## WNT6 (Protein Wnt-6), Homo sapiens [Q9Y6F9]

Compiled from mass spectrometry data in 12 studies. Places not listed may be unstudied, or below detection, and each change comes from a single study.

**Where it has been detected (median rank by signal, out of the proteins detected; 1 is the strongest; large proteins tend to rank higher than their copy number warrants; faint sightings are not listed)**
- meninges	#280 of 3100 (1 study)
- lens capsule	#160 of 680 (2 studies, 100 to 220)
- iris	#660 of 2800 (1 study)
- heart	#1700 of 4200 (1 study)
- anterior lens capsule	#2200 of 5500 (1 study)
- ovarian tumor	#3300 of 8900 (1 study)
- thoracic aorta	#3300 of 6800 (1 study)
- embryoid bodies	#4800 of 8900 (1 study)
- MDA-MB-468 cells	#5600 of 11000 (1 study)

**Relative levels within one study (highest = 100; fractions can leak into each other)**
- HCC1569 cells 100, LCC2 cells 30, SK-BR-3 cells 30, HCC1954 cells 29, down to BT-549 cells 23

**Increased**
- embryoid bodies differentiated from human HS980 embryonic stem cells vs human HS980 embryonic stem cells | embryoid body differentiation vs undifferentiated stem cells | 5.3-fold (n=3)
- human induced pluripotent stem cells differentiated into keratinocytes in culture | day 17 of differentiation vs day 0 | quantified only in Day 17 (n=5)

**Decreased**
- human induced pluripotent stem cells differentiated into keratinocytes in culture | passage 0 vs day 17 of differentiation | 1.7-fold (n=5)